# Solute carrier family 12 member 5 (Slc12a5), Mus musculus [Q91V14]

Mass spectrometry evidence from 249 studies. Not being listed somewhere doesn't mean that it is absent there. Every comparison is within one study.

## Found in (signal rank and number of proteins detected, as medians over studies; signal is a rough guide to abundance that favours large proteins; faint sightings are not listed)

medial prefrontal cortex | #82 of 2400 (1 study)
prefrontal cortex | #160 of 5600 (4 studies, 110 to 350)
neural retina | #210 of 6200 (2 studies, 190 to 240)
thalamus | #200 of 5200 (2 studies, 160 to 230)
retina | #170 of 3000 (16 studies, middle half 100 to 190)
cortex | #160 of 2500 (5 studies, 53 to 560)
ventral tegmental area | #200 of 3200 (1 study)
cerebral cortex | #250 of 4500 (15 studies, middle half 160 to 350)
brain | #260 of 4400 (47 studies, middle half 170 to 440)
hippocampus | #250 of 4100 (45 studies, middle half 210 to 400)
mixed forebrain culture | #250 of 3300 (1 study)
cerebellum | #270 of 3500 (12 studies, middle half 210 to 350)
brainstem | #330 of 5000 (2 studies, 270 to 390)
dentate gyrus | #300 of 3800 (2 studies, 240 to 350)
cultured hippocampal neurons | #330 of 4400 (1 study)
brain interstitial fluid | #120 of 510 (1 study)
striatum | #360 of 4700 (11 studies, middle half 300 to 460)
motor cortex | #240 of 2100 (1 study)
hippocampal graft (Homo sapiens with Mus musculus) | #470 of 7600 (1 study)
hypothalamus | #360 of 3900 (9 studies, middle half 330 to 400)
corpus callosum | #420 of 5100 (2 studies, 180 to 670)
medial forebrain bundle | #230 of 1500 (1 study)
spinal cord | #350 of 3300 (6 studies, 260 to 900)
ventral mesencephalon | #250 of 1500 (1 study)
caudate putamen | #270 of 1500 (1 study)
nucleus accumbens | #290 of 1700 (4 studies, 240 to 370)
hippocampal CA pyramidal cell layer | #480 of 3800 (1 study)
forebrain excitatory neurons | #570 of 4700 (1 study)
Purkinje cells | #430 of 2600 (1 study)
frontal cortex | #550 of 4200 (3 studies, 140 to 750)
hippocampal slice culture | #380 of 1800 (1 study)
cortico-hippocampal neurons | #640 of 3800 (1 study)
olfactory bulb | #630 of 3600 (3 studies, 220 to 940)
dentate gyrus granule cell layer | #670 of 3700 (1 study)
hippocampal neurons | #1100 of 7300 (2 studies, 590 to 1700)
midbrain | #1000 of 5100 (1 study)
primary neurons | #1500 of 9200 (1 study)
circle of Willis | #1000 of 4000 (1 study)
cortical neurons | #1200 of 4800 (8 studies, middle half 1000 to 2400)
cone photoreceptors | #610 of 1100 (1 study)
cerebral microvessels | #900 of 2300 (1 study)
forebrain | #1400 of 4700 (2 studies, 350 to 2500)
cerebrospinal fluid | #1100 of 1900 (3 studies, 980 to 1400)
inhibitory forebrain neurons | #1700 of 3800 (1 study)
brain endothelial cells | #2500 of 6400 (2 studies, 1900 to 3100)
cortical neurons (Mus musculus with West Nile virus) | #2600 of 4800 (1 study)
dorsal root ganglion | #3100 of 6600 (2 studies, 1800 to 4500)
full-grown oocytes | #2900 of 4200 (1 study)
mini-oocytes | #3500 of 6000 (1 study)
microglia | #3800 of 6300 (5 studies, 3000 to 4500)
lung | #4200 of 7400 (2 studies, 3300 to 5100)
astrocytes | #4300 of 6200 (1 study)
spinal cord macrophages | #5000 of 8400 (1 study)
MIN6 cells | #5200 of 8300 (1 study)

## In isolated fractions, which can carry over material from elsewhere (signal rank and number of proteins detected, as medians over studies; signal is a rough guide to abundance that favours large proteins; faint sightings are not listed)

retina, membranes | #36 of 2600 (2 studies, 27 to 44)
brain, membranes | #63 of 3900 (3 studies, 52 to 160)
cerebral cortex, synaptic membranes | #35 of 1100 (1 study)
forebrain, integral membranes | #50 of 1900 (1 study)
hippocampus, autophagic vesicles | #60 of 1800 (1 study)
brain, synaptic vesicles | #84 of 3100 (1 study)
cerebral cortex, synaptoneurosomes | #140 of 5500 (2 studies, 120 to 170)
striatum synaptosomes, synaptosomes | #99 of 2500 (1 study)
brain, extracellular vesicles | #90 of 1700 (4 studies, 53 to 200)
cerebral cortex, synaptosomes | #190 of 6400 (2 studies, 170 to 200)
striatum, synaptosomes | #160 of 4300 (2 studies, 76 to 240)
striatum, synaptic membranes | #130 of 2700 (2 studies, 130 to 140)
cerebellum, synaptic membranes | #140 of 3000 (1 study)
brain, synaptoneurosomes | #190 of 4300 (1 study)
inferior colliculus, synaptosome-enriched P2 fraction | #210 of 4700 (1 study)
hippocampus, synaptic membranes | #170 of 2900 (1 study)
prefrontal cortex, synaptic membranes | #180 of 3100 (1 study)
hippocampus, synaptosomes | #250 of 4800 (5 studies, 180 to 440)
synaptosomes | #180 of 2300 (2 studies, 160 to 200)
brain, mitochondria | #210 of 2400 (3 studies, 160 to 360)
brain, RNA-bound proteins (XRNAX) | #110 of 670 (1 study)
cerebral cortex, cytosol | #430 of 8200 (1 study)
striatum, crude synaptosomes | #140 of 830 (1 study)
brain, synaptosomes | #200 of 1800 (1 study)
cerebral cortex, synaptic fraction | #210 of 1700 (1 study)
hippocampus, FACS-sorted mossy fiber synaptosomes | #250 of 2400 (1 study)
striatum, extracellular vesicles | #150 of 790 (1 study)
brain, amyloid plaques | #140 of 610 (1 study)
spinal cord, insoluble fraction | #370 of 3800 (1 study)
hippocampus, cytosol | #620 of 7800 (1 study)
brain, myelin | #290 of 1600 (1 study)
hippocampus, P2 membrane fraction | #430 of 2900 (1 study)
brain and spinal cord, myelin | #610 of 4400 (1 study)
cortical neurons, membranes | #440 of 1900 (1 study)
frontal cortex, synaptosomes | #620 of 3000 (1 study)
cortical neuron soma, soma | #910 of 5800 (1 study)
retina outer nuclear layer, outer nuclear layer | #750 of 3200 (1 study)
brain, nucleus | #830 of 3100 (1 study)
cortical neuron neurites, neurites | #1200 of 4500 (1 study)

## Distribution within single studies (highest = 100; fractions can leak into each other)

cerebellum 100, telencephalon 82, skeletal muscle 50, spleen 38, down to heart 24
brain 100, liver 12, kidney 6
brain 100, liver 10, kidney 9
brain 100, lung 3, kidney 3, spleen 2, down to bone marrow 1
dorsal spinal cord 100, dorsal root ganglion 4, paw skin 2, sciatic nerve 2
cerebellum 100, tectum 97, frontal cortex 97, hippocampus 69, down to septum 49
retina 100, cone photoreceptors 18

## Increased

brain of C57BL/6J mice | 4 weeks vs 1 week of age | 2.9x (n=9)
kidney of C57BL/6J mice | 4 weeks vs 1 week of age | 3.7x (n=10)
neocortex lysate of CD-1 mice | P0 vs E17 | 6x (n=3)
polysome fraction from neocortex of CD-1 mice | E17 vs E15.5 | 2.1x (n=3)
spleen of C57BL/6J mice | 4 weeks vs 1 week of age | 2.7x (n=10)

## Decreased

laser-microdissected brain tissue regions of mice | amyloid plaques of APPPS1-21 mice vs regions of non-transgenic littermates | 2x (n=6)
myelin purified from brains of mice | Fa2h knockout vs wild type, at 13 months of age | 1.5x (n=3)
primary CD4+ T cells from mice transduced with an empty vector | CD3/CD28 activation for 48 h vs non-stimulated, empty vector | 2.4x (n=4)

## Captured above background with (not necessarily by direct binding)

streptavidin pull-downs of biotinylated proteins from isolated cortical blood vessels of adult mice with astrocyte-specific AAV expression | astrocyte TurboID endfoot pull-down vs tdTomato control pull-down, both PBS-injected | 3.5x (n=3)
streptavidin pull-downs of biotinylated proteins from isolated cortical blood vessels of adult mice with astrocyte-specific AAV expression | astrocyte TurboID endfoot pull-down vs tdTomato control pull-down, both LPS-injected | 4.9x (n=3)
streptavidin pull-downs from cortex of adult mice | Camk2a-TurboID neuron pull-down vs no-TurboID control pull-down | 14x (n=3)
BioID streptavidin pull-downs from cultured mouse cortical neurons | TGOLN BioID pull-down vs luciferase BioID control | 2.7x (n=3)
anti-DDX41 or IgG immunoprecipitates from mouse retina | anti-DDX41 pull-down from wild-type vs IgG control pull-down | 3x (n=4)
streptavidin pull-downs from ventral midbrain of adult mice with APEX2 expressed in dopaminergic neurons | APEX2 labeling vs APEX2-negative control | 4.7x (n=4)

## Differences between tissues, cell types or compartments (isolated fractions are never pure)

laser-microdissected brain tissue regions of mice | amyloid plaques vs adjacent tissue, in APPPS1-21 mice | 1.9x lower (n=6)
Mus musculus brain | MDVs vs parental mitochondria, PINK1 wild-type | 5x lower (n=3)
Mus musculus brain | MDVs vs parental mitochondria, PINK1 knockout | 4.3x lower (n=3)
Mus musculus | brain capillary fraction vs whole brain lysate | 8x lower (n=4)
Mus musculus | isolated brain endothelial cells vs full brain tissue | 12x lower (n=4)
Mus musculus | dorsal spinal cord vs dorsal root ganglia | 22x higher (n=6)
Mus musculus | cranial vs spinal motor neurons, both untreated at 0 h | 2.5x lower (n=2)
Mus musculus | heart vs skeletal muscle | 1.9x lower (n=4)
Mus musculus | kidney vs brain | 16x lower (n=2)
Mus musculus | kidney vs brain | 12x lower (n=2)
Mus musculus | liver vs brain | 8.5x lower (n=2)
Mus musculus | liver vs brain | 9.8x lower (n=2)
Mus musculus | outer nuclear layer vs photoreceptor segments, in control mice | 1.7x higher (n=6)

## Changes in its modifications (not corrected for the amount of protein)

S1044 phosphorylation (Q91V14): cultured hippocampal neurons from mouse embryos (DIV21) | high KCl (56 mM, 5 min) vs low KCl (5.6 mM, 5 min) | 1.9x lower (n=4)
S1044+S1047 phosphorylation (Q91V14): cortex of 4-6 week-old mice | TrkC D240A;D242A knock-in vs wild type | 1.3x higher (n=4)
S27 phosphorylation (Q91V14): cultured hippocampal neurons from mouse embryos (DIV21) | high KCl (56 mM, 5 min) vs low KCl (5.6 mM, 5 min) | 2.9x lower (n=4)
S49 phosphorylation (Q91V14): cultured hippocampal neurons from mouse embryos (DIV21) | high KCl (56 mM, 5 min) vs low KCl (5.6 mM, 5 min) | 4x lower (n=4)
S49 phosphorylation (Q91V14): hippocampus of adult male C57BL/6N mice | pilocarpine-induced status epilepticus vs mock treatment, both 4 h after, diazepam given to both | 1.5x lower (n=4)
S49 phosphorylation (Q91V14): hippocampus of adult male C57BL/6N mice | pilocarpine-induced status epilepticus vs mock treatment, both 24 h after, diazepam given to both | 1.4x lower (n=4)
S955 phosphorylation (Q91V14): cultured hippocampal neurons from mouse embryos (DIV21) | high KCl (56 mM, 5 min) vs low KCl (5.6 mM, 5 min) | 1.9x lower (n=4)
S955 phosphorylation (Q91V14): hippocampus of adult male C57BL/6N mice | pilocarpine-induced status epilepticus vs mock treatment, both 4 h after, diazepam given to both | 1.4x lower (n=4)
S955+S963 phosphorylation (Q91V14): hippocampus of 4-week-old mice | TrkC D240A;D242A knock-in vs wild type | 1.4x higher (n=4)
S963 phosphorylation (Q91V14): brain (anterior left hemisphere) of mice | P301S (PS19) tauopathy model vs wild type | 1.7x higher (n=4)
S963 phosphorylation (Q91V14): cultured hippocampal neurons from mouse embryos (DIV21) | high KCl (56 mM, 5 min) vs low KCl (5.6 mM, 5 min) | 1.8x lower (n=4)
T1029 phosphorylation (Q91V14): cultured hippocampal neurons from mouse embryos (DIV21) | high KCl (56 mM, 5 min) vs low KCl (5.6 mM, 5 min) | 3.8x lower (n=4)
T929 phosphorylation (Q91V14): cultured hippocampal neurons from mouse embryos (DIV21) | high KCl (56 mM, 5 min) vs low KCl (5.6 mM, 5 min) | 4x lower (n=4)
T929 phosphorylation (Q91V14): hippocampus of 4-week-old mice | TrkC D240A;D242A knock-in vs wild type | 1.7x higher (n=4)